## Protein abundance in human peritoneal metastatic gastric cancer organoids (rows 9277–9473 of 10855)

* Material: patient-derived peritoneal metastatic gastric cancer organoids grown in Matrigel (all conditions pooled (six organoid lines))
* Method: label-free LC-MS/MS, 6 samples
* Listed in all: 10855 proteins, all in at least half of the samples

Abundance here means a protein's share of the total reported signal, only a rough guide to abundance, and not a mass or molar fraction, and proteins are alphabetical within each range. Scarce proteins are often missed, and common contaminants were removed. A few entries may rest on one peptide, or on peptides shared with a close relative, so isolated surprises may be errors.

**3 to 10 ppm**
* Ankyrin repeat domain-containing protein 12 (ANKRD12)
* Armadillo repeat-containing protein 5 (ARMC5)
* Bromo adjacent homology domain-containing 1 protein (BAHD1)
* Beta,beta-carotene 15,15'-dioxygenase (BCO1)
* Centrosomal protein of 120 kDa (CEP120)
* Clusterin-associated protein 1 (CLUAP1)
* Collagen alpha-1(VII) chain (COL7A1)
* Protoheme IX farnesyltransferase, mitochondrial (COX10)
* Cytohesin-3 (CYTH3)
* 5' exonuclease Apollo (DCLRE1B)
* DCN1-like protein 4 (DCUN1D4)
* E3 ubiquitin-protein ligase FANCL (FANCL)
* Protein c-Fos (FOS)
* Guanylate-binding protein 4 (GBP4)
* Glutathione S-transferase omega-2 (GSTO2)
* Histidine ammonia-lyase (HAL)
* Leucine-rich repeats and immunoglobulin-like domains protein 3 (LRIG3)
* Leucine rich adaptor protein 1-like (LURAP1L)
* Myocardin-related transcription factor A (MRTFA)
* Alpha-1-acid glycoprotein 2 (ORM2)
* PX domain-containing protein 1 (PXDC1)
* Runt-related transcription factor 3 (RUNX3)
* Semaphorin-3F (SEMA3F)
* Sperm flagellar protein 2 (SPEF2)
* Transcription initiation factor TFIID subunit 13 (TAF13)
* TBC1 domain family member 3E (TBC1D3E)
* Thyroglobulin (TG)
* TRAF-interacting protein with FHA domain-containing protein A (TIFA)
* Toll-like receptor 1 (TLR1)
* Ubiquitin carboxyl-terminal hydrolase 37 (USP37)
* WD repeat and FYVE domain-containing protein 2 (WDFY2)
* WD repeat-containing protein 90 (WDR90)
* Zinc finger protein 564 (ZNF564)

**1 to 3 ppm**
* All-trans-retinol dehydrogenase [NAD(+)] ADH4 (ADH4)
* Adiponectin receptor protein 1 (ADIPOR1)
* Adenylate kinase 7 (AK7)
* Akirin-2 (AKIRIN2)
* Aldo-keto reductase family 1 member C1 (AKR1C1)
* Angiogenin (ANG)
* Rho GTPase-activating protein 23 (ARHGAP23)
* 5-azacytidine-induced protein 2 (AZI2)
* Transcription regulator protein BACH1 (BACH1)
* Protein bicaudal D homolog 1 (BICD1)
* Bone morphogenetic protein 7 (BMP7)
* Bone morphogenetic protein receptor type-1A (BMPR1A)
* BLOC-1-related complex subunit 8 (BORCS8)
* BTB/POZ domain-containing protein 1 (BTBD1)
* BTB/POZ domain-containing protein 10 (BTBD10)
* Protein C19orf12 (C19orf12)
* Uncharacterized protein C1orf21 (C1orf21)
* Coiled-coil domain-containing protein 77 (CCDC77)
* Serine-rich coiled-coil domain-containing protein 1 (CCSER1)
* M-phase inducer phosphatase 2 (CDC25B)
* Cadherin-5 (CDH5)
* Cadherin EGF LAG seven-pass G-type receptor 1 (CELSR1)
* Centromere protein O (CENPO)
* Centrosomal protein 20 (CEP20)
* Centrosomal protein of 63 kDa (CEP63)
* Beta-chimaerin (CHN2)
* Carbohydrate sulfotransferase 12 (CHST12)
* H(+)/Cl(-) exchange transporter 6 (CLCN6)
* Calsyntenin-3 (CLSTN3)
* Connector enhancer of kinase suppressor of ras 3 (CNKSR3)
* Metal transporter CNNM2 (CNNM2)
* Cytochrome c oxidase assembly factor 8 (COA8)
* Collagen alpha-1(XI) chain (COL11A1)
* E3 ubiquitin-protein ligase COP1 (COP1)
* Cytochrome c oxidase subunit 8A, mitochondrial (COX8A)
* EF-hand calcium-binding domain-containing protein 4B (CRACR2A)
* Beta-catenin-interacting protein 1 (CTNNBIP1)
* Diacylglycerol lipase-alpha (DAGLA)
* DALR anticodon-binding domain-containing protein 3 (DALRD3)
* Dynein axonemal heavy chain 14 (DNAH14)
* Dynein axonemal light chain 1 (DNAL1)
* DNA (cytosine-5)-methyltransferase 3B (DNMT3B)
* Dolichol kinase (DOLK)
* Structure-specific endonuclease subunit EME1 (EME1)
* Ectonucleoside triphosphate diphosphohydrolase 7 (ENTPD7)
* Enhancer of polycomb homolog 2 (EPC2)
* Fatty acid-binding protein, intestinal (FABP2)
* Prolyl endopeptidase FAP (FAP)
* Fibulin-2 (FBLN2)
* F-box/LRR-repeat protein 3 (FBXL3)
* Protein fem-1 homolog A (FEM1A)
* Fibroblast growth factor receptor-like 1 (FGFRL1)
* Glucocorticoid-induced transcript 1 protein (GLCCI1)
* Guanine nucleotide-binding protein subunit beta-4 (GNB4)
* Grainyhead-like protein 1 homolog (GRHL1)
* Glutamate receptor 2 (GRIA2)
* G protein-coupled receptor kinase 5 (GRK5)
* General transcription factor 3C polypeptide 6 (GTF3C6)
* Glycogenin-2 (GYG2)
* Histone deacetylase 9 (HDAC9)
* Homeobox-containing protein 1 (HMBOX1)
* Protein turtle homolog A (IGSF9)
* Phosphatidylinositol 4,5-bisphosphate 5-phosphatase A (INPP5J)
* Integrin beta-3 (ITGB3)
* Centromere protein R (ITGB3BP)
* Jerky protein homolog (JRK)
* Kelch repeat and BTB domain-containing protein 6 (KBTBD6)
* Voltage-gated potassium channel subunit beta-2 (KCNAB2)
* Uncharacterized protein KIAA0040 (KIAA0040)
* Leucine-rich repeat-containing protein 75A (LRRC75A)
* Microtubule-associated protein 2 (MAP2)
* E3 ubiquitin-protein ligase MARCHF3 (MARCHF3)
* Methionine aminopeptidase 1D, mitochondrial (METAP1D)
* Hippocampus abundant transcript 1 protein (MFSD14A)
* DNA mismatch repair protein Mlh3 (MLH3)
* Myelin protein zero-like protein 3 (MPZL3)
* Metal regulatory transcription factor 1 (MTF1)
* Structure-specific endonuclease subunit MUS81 (MUS81)
* N-cym protein (MYCNOS)
* Inactive N-acetylated-alpha-linked acidic dipeptidase-like protein 2 (NAALADL2)
* SOSS complex subunit B2 (NABP1)
* Protein NDRG4 (NDRG4)
* NIPA-like protein 2 (NIPAL2)
* NADPH oxidase 1 (NOX1)
* NRXN3
* Obscurin-like protein 1 (OBSL1)
* Paralemmin-1 (PALM)
* Protocadherin-9 (PCDH9)
* Polycomb group RING finger protein 2 (PCGF2)
* Proprotein convertase subtilisin/kexin type 6 (PCSK6)
* Proprotein convertase subtilisin/kexin type 7 (PCSK7)
* N-acetylglucosaminyl-phosphatidylinositol de-N-acetylase (PIGL)
* Phosphatidylinositol 4,5-bisphosphate 3-kinase catalytic subunit delta isoform (PIK3CD)
* Pituitary homeobox 1 (PITX1)
* E3 ubiquitin-protein ligase Praja-1 (PJA1)
* E3 ubiquitin-protein ligase Praja-2 (PJA2)
* Extracellular tyrosine-protein kinase PKDCC (PKDCC)
* Podocalyxin-like protein 2 (PODXL2)
* DNA-directed RNA polymerase III subunit RPC8 (POLR3H)
* Protease-associated domain-containing protein 1 (PRADC1)
* Serine/threonine-protein kinase D3 (PRKD3)
* Gamma-secretase subunit PEN-2 (PSENEN)
* Ras-related protein Rab-37 (RAB37)
* Ras-related protein Rab-40C (RAB40C)
* RB-associated KRAB zinc finger protein (RBAK)
* RCC1 and BTB domain-containing protein 1 (RCBTB1)
* Retinol dehydrogenase 5 (RDH5)
* Meiotic recombination protein REC8 homolog (REC8)
* E3 ubiquitin-protein ligase RFWD3 (RFWD3)
* DNA-binding protein RFX7 (RFX7)
* E3 ubiquitin-protein ligase RNF115 (RNF115)
* Regulator of telomere elongation helicase 1 (RTEL1)
* Receptor-transporting protein 4 (RTP4)
* Protein strawberry notch homolog 2 (SBNO2)
* Epithelial sodium channel subunit alpha (SCNN1A)
* Protein transport protein Sec61 subunit alpha isoform 2 (SEC61A2)
* Semaphorin-4C (SEMA4C)
* Serpin B7 (SERPINB7)
* Sestrin-1 (SESN1)
* SH3 and multiple ankyrin repeat domains protein 3 (SHANK3)
* Organic cation/carnitine transporter 2 (SLC22A5)
* Mitochondrial glutamate carrier 2 (SLC25A18)
* Mitoferrin-1 (SLC25A37)
* Solute carrier family 25 member 48 (SLC25A48)
* Equilibrative nucleoside transporter 2 (SLC29A2)
* snRNA-activating protein complex subunit 3 (SNAPC3)
* snRNA-activating protein complex subunit 4 (SNAPC4)
* Suppressor of cytokine signaling 6 (SOCS6)
* Spermatogenesis-associated protein 2 (SPATA2)
* Protein phosphatase Slingshot homolog 1 (SSH1)
* Signal transducer and activator of transcription 5A (STAT5A)
* Stomatin-like protein 1 (STOML1)
* Suppressor of fused homolog (SUFU)
* Sulfotransferase 1B1 (SULT1B1)
* Synaptophysin (SYP)
* Transgelin (TAGLN)
* TBC1 domain family member 12 (TBC1D12)
* TBC1 domain family member 14 (TBC1D14)
* dTDP-D-glucose 4,6-dehydratase (TGDS)
* Protransforming growth factor alpha (TGFA)
* Thrombospondin-4 (THBS4)
* Mitochondrial import inner membrane translocase subunit Tim10 B (TIMM10B)
* Transmembrane protein 127 (TMEM127)
* Transmembrane protein 242 (TMEM242)
* Tenascin-X (TNXB)
* Translocating chain-associated membrane protein 2 (TRAM2)
* t-SNARE domain-containing protein 1 (TSNARE1)
* Uroplakin-3b-like protein 1 (UPK3BL1/UPK3BL2)
* Ubiquinol-cytochrome c reductase complex assembly factor 4 (UQCC4)
* WASH complex subunit 2A (WASHC2A)
* WD repeat-containing protein 25 (WDR25)
* WD repeat-containing protein 53 (WDR53)
* WD repeat-containing protein 54 (WDR54)
* Wee1-like protein kinase (WEE1)
* WD repeat domain phosphoinositide-interacting protein 1 (WIPI1)
* WD repeat and SOCS box-containing protein 2 (WSB2)
* YY1-associated factor 2 (YAF2)
* Y-box-binding protein 2 (YBX2)
* Zinc finger and BTB domain-containing protein 9 (ZBTB9)
* 5'-3' DNA helicase ZGRF1 (ZGRF1)
* Zinc finger protein 277 (ZNF277)
* Zinc finger protein 362 (ZNF362)
* Zinc finger protein 446 (ZNF446)
* Zinc finger protein 765 (ZNF765)